== Pseudomonas putida PP_0159 (CAIB/BAIF family protein) [Q88RH1] ==

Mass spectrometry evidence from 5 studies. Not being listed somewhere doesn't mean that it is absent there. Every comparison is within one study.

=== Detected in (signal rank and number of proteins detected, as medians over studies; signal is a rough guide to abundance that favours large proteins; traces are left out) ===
cultured cells — rank 1300 of 2600 (4 studies, 920 to 2400)

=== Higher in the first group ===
Pseudomonas putida KT2440 engineered strain 2595; 24 h vs 8 h in deepwell plates: 4.8x (n=3)
Pseudomonas putida KT2440 engineered strain 2595; 48 h vs 8 h in deepwell plates: 6.3x (n=3)